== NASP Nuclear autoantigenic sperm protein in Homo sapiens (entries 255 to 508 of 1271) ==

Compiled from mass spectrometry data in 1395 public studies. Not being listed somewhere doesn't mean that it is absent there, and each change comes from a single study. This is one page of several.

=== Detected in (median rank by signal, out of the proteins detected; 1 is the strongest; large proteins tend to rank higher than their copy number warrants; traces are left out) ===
SW1463 cells	#500 of 8600 (1 study)
iPSC-derived cardiomyocytes	#370 of 4600 (8 studies, middle half 310 to 760)
IGROV1 cells	#390 of 5200 (1 study)
SK-N-SH cells (Homo sapiens with West Nile virus)	#310 of 3200 (1 study)
RCC4 cells	#440 of 6300 (1 study)
AGS cells	#400 of 5300 (3 studies, 320 to 570)
HEK293 Flp-In cells	#500 of 8400 (1 study)
RH36 cells	#360 of 4300 (1 study)
NB1 cells	#500 of 8300 (2 studies, 480 to 530)
pericytes (Homo sapiens with Severe acute respiratory syndrome coronavirus 2)	#450 of 6500 (1 study)
pancreatic cancer cell lines	#330 of 3500 (1 study)
RD cells	#490 of 7700 (2 studies, 470 to 510)
Huh7 cells (Homo sapiens with MERS coronavirus)	#460 of 6900 (1 study)
urothelial tumoroids	#340 of 3800 (1 study)
medulloblastoma	#490 of 7700 (2 studies, 170 to 810)
kidney organoids	#350 of 3800 (2 studies, 220 to 470)
tumor pericytes	#420 of 5600 (1 study)
MO3.13 cells	#240 of 1800 (4 studies, 180 to 290)
glioma stem cells	#480 of 7000 (3 studies, 230 to 1800)
SCC13 cells	#380 of 4400 (1 study)
DU145 cells	#450 of 6200 (2 studies, 330 to 580)
HFFF2 cells (Homo sapiens with Human betaherpesvirus 5)	#480 of 6800 (1 study)
MV4-11 cells	#470 of 6700 (5 studies, 220 to 760)
H4 cells	#410 of 5100 (1 study)
induced regulatory T cells	#340 of 3500 (1 study)
Caco-2 cells	#400 of 4900 (6 studies, 290 to 1500)
BT40 cells	#400 of 4600 (1 study)
SUM159PT cells	#430 of 5600 (6 studies, 190 to 780)
A-498 cells	#430 of 5300 (2 studies, 270 to 590)
pancreatic cancer cells	#470 of 6300 (3 studies, 82 to 1100)
MOLM-13 cells	#410 of 4800 (4 studies, 310 to 650)
SKOV3-IP1 cells	#480 of 6300 (1 study)
leukemic stem/progenitor cells	#530 of 7800 (1 study)
HD-MB03 cells	#400 of 4300 (2 studies, 360 to 430)
LM3 cells	#440 of 5300 (1 study)
PANC-1 and stellate cell co-culture	#290 of 2200 (1 study)
T24 cells	#400 of 4400 (4 studies, 330 to 680)
AMO-1 cells	#390 of 3900 (2 studies, 310 to 460)
pericytes (Homo sapiens with Human immunodeficiency virus 1 with Severe acute respiratory syndrome coronavirus 2)	#500 of 6500 (1 study)
MIA PaCa-2 cells	#440 of 5100 (13 studies, middle half 340 to 590)
HepG2 cells	#480 of 5800 (21 studies, middle half 230 to 640)
cervical squamous cell carcinoma cells	#500 of 6300 (1 study)
KMS-34 cells	#430 of 4700 (1 study)
MDA-MB-231-LM2 cells	#470 of 5600 (1 study)
SK-N-SH cells	#360 of 3300 (1 study)
H441 cells	#540 of 7600 (3 studies, 450 to 610)
HMC3 cells	#570 of 8100 (2 studies, 380 to 750)
WM239A cells	#530 of 7200 (1 study)
midbrain organoids	#420 of 4400 (2 studies, 390 to 440)
MDA-MB-468 cells	#470 of 5600 (5 studies, 240 to 680)
A549 cells (Homo sapiens with Influenza B virus)	#460 of 5300 (1 study)
vertebra bone marrow	#470 of 5400 (1 study)
head and neck squamous cell carcinoma tumor	#610 of 9200 (1 study)
CD8+ CAR-T cells	#510 of 6400 (1 study)
colon cancer cells	#500 of 6100 (1 study)
THP-1 cells (Homo sapiens with Mycobacterium marinum)	#360 of 3100 (1 study)
NCI-H929 cells	#600 of 8500 (1 study)
cortical organoids	#450 of 4800 (5 studies, 76 to 960)
EA.hy926 cells	#580 of 7900 (2 studies, 550 to 600)
H4 neuroglioma cells	#380 of 3500 (1 study)
HEK293T cells (Homo sapiens with Human immunodeficiency virus 2)	#190 of 820 (1 study)
Calu-3 cells (Homo sapiens with Severe acute respiratory syndrome coronavirus 2)	#570 of 7400 (4 studies, 160 to 1100)
hCMEC/D3 cells	#490 of 5500 (2 studies, 340 to 640)
mammary epithelial and breast cancer cell lines	#430 of 4300 (1 study)
bone marrow stromal stem cells	#400 of 3700 (1 study)
Huh7 cells	#550 of 6900 (13 studies, middle half 500 to 640)
KM12SM cells	#550 of 6700 (1 study)
HPNE cells	#470 of 4900 (1 study)
brain organoids (Homo sapiens with Oropouche virus)	#490 of 5200 (1 study)
peripheral blood leukocytes	#430 of 4100 (1 study)
OVCAR-8 cells	#520 of 6000 (3 studies, 180 to 720)
WPMY-1 cells	#370 of 3100 (1 study)
HFE cells	#280 of 1700 (1 study)
LX-2 cells	#580 of 7300 (2 studies, 490 to 670)
SUIT-2 cells	#330 of 2300 (2 studies, 310 to 340)
Calu-3 cells	#590 of 7400 (2 studies, 370 to 810)
SNU-475 cells	#220 of 1000 (1 study)
LNCaP cells	#480 of 5000 (8 studies, middle half 400 to 920)
neuroepithelial stem cells	#390 of 3200 (1 study)
THP-1 macrophages	#390 of 3200 (11 studies, middle half 240 to 830)
H1299 cells	#600 of 7300 (3 studies, 360 to 880)
143B cells	#470 of 4500 (1 study)
prostate cancer cells	#590 of 7100 (3 studies, 290 to 730)
BEAS-2B cells	#350 of 2500 (3 studies, 150 to 440)
dermal microvascular endothelial cells	#580 of 6700 (2 studies, 260 to 900)
OCI cells	#380 of 2900 (1 study)
HepAD38 cells	#470 of 4400 (1 study)
SCC-25 cells	#410 of 3300 (1 study)
OKF6/TERT1 cells	#460 of 4100 (1 study)
HPAC cells	#350 of 2400 (3 studies, 270 to 500)
RMG-1 cells	#360 of 2500 (1 study)
HCCLM3 cells	#550 of 5800 (1 study)
NCI-H2030 cells	#540 of 5600 (2 studies, 500 to 590)
melanoma	#630 of 7300 (3 studies, 160 to 1300)
intrahepatic cholangiocarcinoma cell lines	#380 of 2700 (1 study)
A549 cells (Homo sapiens with Human adenovirus C serotype 5)	#550 of 5600 (1 study)
A549 cells	#580 of 6200 (30 studies, middle half 320 to 710)
teratoma	#430 of 3400 (1 study)
BT-474 cells	#570 of 5800 (4 studies, 360 to 680)
ovarian tumor	#640 of 7300 (3 studies, 540 to 960)
liver sinusoidal endothelial cells	#620 of 6800 (1 study)
neurons	#570 of 5800 (1 study)
peripheral blood leukemia cells	#560 of 5600 (3 studies, 540 to 630)
enteroids	#600 of 6300 (1 study)
HaCaT cells	#380 of 2500 (9 studies, middle half 320 to 450)
giant cell tumor of bone cells	#630 of 7000 (1 study)
SK-HEP-1 cells	#450 of 3600 (1 study)
OMM2.5 cells	#440 of 3400 (1 study)
U-87 MG cells	#540 of 5200 (4 studies, 310 to 720)
transplanted colon organoids	#520 of 4700 (1 study)
colon organoids	#440 of 3300 (3 studies, 290 to 770)
OECM-1 cells	#620 of 6700 (1 study)
UM-UC-3 cells	#490 of 4100 (2 studies, 290 to 690)
CFPAC-1 cells	#360 of 2200 (2 studies, 330 to 380)
AML cells	#580 of 5800 (4 studies, 270 to 990)
T cells	#470 of 3700 (7 studies, 150 to 1400)
pleura	#580 of 5500 (1 study)
OSU-CLL cells	#220 of 840 (1 study)
MKN cells	#370 of 2200 (1 study)
umbilical cord blood	#360 of 2200 (1 study)
H1975 cells	#430 of 3000 (1 study)
LNCaP-abl cells	#340 of 1900 (1 study)
HMEC-1 cells	#460 of 3300 (1 study)
A1847 cells	#520 of 4400 (1 study)
mesenchymal stem cells	#660 of 6900 (2 studies, 370 to 950)
OMM2.3 cells	#460 of 3300 (1 study)
HLE-B3 cells	#540 of 4600 (1 study)
92-1 cells	#430 of 2900 (1 study)
LN-18 cells	#380 of 2300 (1 study)
ECRF24 cells	#460 of 3300 (1 study)
differentiated SH-SY5Y cells	#290 of 1300 (1 study)
MDA-MB-231 cells	#520 of 4200 (39 studies, middle half 360 to 660)
SW1990 cells	#680 of 7000 (1 study)
bone marrow	#500 of 3800 (2 studies, 400 to 610)
kidney tubular epithelial cells	#780 of 9200 (1 study)
SCC61 cells	#470 of 3300 (1 study)
brain microvascular endothelial cells	#570 of 4900 (5 studies, 480 to 720)
fibroblasts (Homo sapiens with Human betaherpesvirus 5)	#680 of 6900 (1 study)
CHME3 cells	#500 of 3800 (1 study)
podocytes	#410 of 2400 (1 study)
TIG-3 cells	#670 of 6700 (1 study)
pelvis bone marrow	#610 of 5500 (1 study)
VCaP cells	#660 of 6300 (2 studies, 650 to 670)
MFM223 and MDA-MB-231 cells	#700 of 6900 (1 study)
LN-229 cells	#450 of 2900 (1 study)
induced neurons	#640 of 5900 (5 studies, 290 to 1300)
KURAMOCHI cells	#600 of 5100 (1 study)
HBEC3-KT cells	#570 of 4600 (1 study)
K029A cells	#690 of 6600 (1 study)
RPTEC/TERT1 cells	#490 of 3300 (2 studies, 480 to 500)
HGEK-16 gingival keratinocytes (Homo sapiens with Aggregatibacter aphrophilus)	#490 of 3300 (1 study)
HSMM-C3 cells	#550 of 4100 (1 study)
HT-1080 cells	#600 of 5000 (5 studies, 220 to 1300)
HEK293T cells (Homo sapiens with Human immunodeficiency virus 1)	#240 of 800 (1 study)
skin-derived mast cells	#550 of 4100 (1 study)
synovial membrane	#720 of 7000 (1 study)
C-28/I2 cells	#530 of 3800 (1 study)
CHLA-266 cells	#450 of 2700 (1 study)
AML blasts	#660 of 5800 (2 studies, 480 to 840)
HPDE cells	#440 of 2500 (1 study)
CD4+ T cells	#630 of 5200 (4 studies, 330 to 1800)
HGEK-16 gingival keratinocytes (Homo sapiens with Aggregatibacter aphrophilus with Aggregatibacter actinomycetemcomitans)	#500 of 3300 (1 study)
BE(2)-C cells	#650 of 5400 (2 studies, 350 to 940)
BJ-5ta cells	#700 of 6400 (1 study)
SW480 and SW620 cells	#530 of 3700 (1 study)
HGEK-16 gingival keratinocytes	#490 of 3100 (1 study)
osteosarcoma cells	#750 of 7100 (1 study)
ACHN cells	#520 of 3400 (1 study)
spleen	#510 of 3200 (1 study)
hTERT RPE-1 cells	#750 of 7100 (3 studies, 440 to 880)
diffuse intrinsic pontine glioma cells	#460 of 2600 (1 study)
pancreatic neuroendocrine neoplasm	#750 of 7000 (1 study)
PC-3 cells	#680 of 5800 (10 studies, middle half 550 to 1000)
NCI-H292 cells	#400 of 2000 (1 study)
astrocytes (Homo sapiens with Human immunodeficiency virus 1 with Severe acute respiratory syndrome coronavirus 2)	#670 of 5600 (1 study)
glioblastoma stem cells	#530 of 3400 (1 study)
chronic lymphocytic leukemia cells	#560 of 3800 (3 studies, 520 to 630)
WM-266-4 cells	#450 of 2500 (1 study)
KM12C cells	#750 of 6800 (1 study)
NCI-H1650 cells	#530 of 3300 (1 study)
NCI-H660 cells	#890 of 9500 (1 study)
endothelial colony forming cells	#840 of 8300 (1 study)
medulloblastoma tumor	#840 of 8300 (1 study)
RPE1 cells	#510 of 3000 (5 studies, 440 to 1100)
JHOC-5 cells	#770 of 6900 (2 studies, 730 to 800)
Hs 578T cells	#710 of 5800 (1 study)
B cells	#620 of 4400 (2 studies, 610 to 620)
vertebra	#700 of 5700 (1 study)
PSN1 cells	#880 of 8900 (1 study)
aortic endothelial cells	#730 of 6100 (2 studies, 450 to 1000)
ARPE-19 cells	#760 of 6600 (2 studies, 480 to 1000)
Capan-2 cells	#460 of 2400 (3 studies, 410 to 780)
iPSC-derived cardioids	#640 of 4600 (1 study)
A549 cells (Homo sapiens with Severe acute respiratory syndrome coronavirus 2)	#600 of 4100 (4 studies, 340 to 1300)
D283 Med cells	#930 of 9600 (1 study)
MRC-5 cells	#650 of 4700 (2 studies, 480 to 830)
H1688 cells	#440 of 2200 (1 study)
HK-2 cells	#650 of 4600 (2 studies, 360 to 940)
Hs 766T cells	#470 of 2400 (2 studies, 360 to 580)
patient-derived glioblastoma cells	#620 of 4100 (1 study)
A549-ACE2 cells (Homo sapiens with Severe acute respiratory syndrome-related coronavirus)	#730 of 5700 (1 study)
low-grade serous ovarian carcinoma cell lines	#720 of 5500 (1 study)
naive B cells	#560 of 3300 (2 studies, 450 to 670)
N/TERT keratinocytes	#670 of 4700 (1 study)
cortical plate	#500 of 2600 (1 study)
cardiac organoids	#710 of 5200 (2 studies, 610 to 810)
low-density neutrophils	#560 of 3200 (1 study)
HPAF-II cells	#610 of 3800 (2 studies, 580 to 630)
Huh7 cells (Homo sapiens with Zika virus)	#420 of 1800 (1 study)
astrocytes (Homo sapiens with Severe acute respiratory syndrome coronavirus 2)	#740 of 5600 (1 study)
C-33 A cells	#370 of 1400 (1 study)
regulatory T cells	#560 of 3100 (1 study)
peripheral blood AML blasts	#740 of 5500 (1 study)
retinal pigment epithelium	#850 of 7100 (1 study)
iPSC-derived neurons	#820 of 6600 (5 studies, 100 to 1700)
PL45 cells	#500 of 2500 (1 study)
HGEK-16 gingival keratinocytes (Homo sapiens with Aggregatibacter actinomycetemcomitans)	#580 of 3300 (1 study)
MRC-5 cells (Homo sapiens with Simian adenovirus Y25 with Severe acute respiratory syndrome coronavirus 2)	#780 of 5900 (1 study)
Caki-1 cells	#480 of 2200 (3 studies, 380 to 510)
BT-20 cells	#800 of 6000 (2 studies, 330 to 1300)
brain endothelial cells	#950 of 8500 (1 study)
colorectal cancer organoids	#700 of 4600 (4 studies, 340 to 1200)
MCF7 cells	#660 of 4100 (34 studies, middle half 480 to 810)
SK-MEL-28 cells	#870 of 7000 (2 studies, 860 to 880)
KM12 cells	#770 of 5500 (2 studies, 300 to 1200)
NIH:OVCAR-3 cells	#740 of 4900 (1 study)
prostate tumor orthograft (Homo sapiens with Mus musculus)	#570 of 3000 (1 study)
Huh-7 Lunet cells	#540 of 2700 (1 study)
UPMM3 cells	#600 of 3200 (1 study)
UMRC-2 cells	#520 of 2400 (1 study)
HUVEC	#840 of 6300 (6 studies, 410 to 2200)
CD4+CCR6+ T cells	#750 of 5000 (1 study)
HFF-1 cells (Homo sapiens with Human betaherpesvirus 5)	#750 of 5100 (1 study)
NCI-H1975 cells	#790 of 5500 (2 studies, 730 to 850)
OE33 cells	#720 of 4600 (2 studies, 620 to 820)
endothelial cells	#550 of 2700 (2 studies, 260 to 840)
H226 cells	#600 of 3100 (1 study)
Caki-2 cells	#490 of 2100 (2 studies, 400 to 580)
Huh7 cells (Homo sapiens with Dengue virus)	#460 of 1800 (1 study)
SK-BR-3 cells	#800 of 5600 (3 studies, 96 to 860)
MUTZ-3 cells	#700 of 4200 (1 study)
451Lu cells	#680 of 4000 (1 study)
skin tumor	#870 of 6500 (1 study)
bone marrow plasma cells	#770 of 4900 (2 studies, 750 to 780)
A375R cells	#820 of 5600 (1 study)
bladder cancer cell lines	#760 of 4900 (1 study)
NUGC cells	#520 of 2200 (1 study)
pelvis	#810 of 5400 (1 study)
memory T cells	#820 of 5500 (1 study)
pancreatic ductal adenocarcinoma cells	#420 of 1400 (1 study)
786-O cells	#480 of 1900 (2 studies, 410 to 550)
intestinal epithelial cell monolayers	#820 of 5500 (1 study)
A431 cells	#870 of 6200 (4 studies, 660 to 2300)
H292 cells	#460 of 1700 (1 study)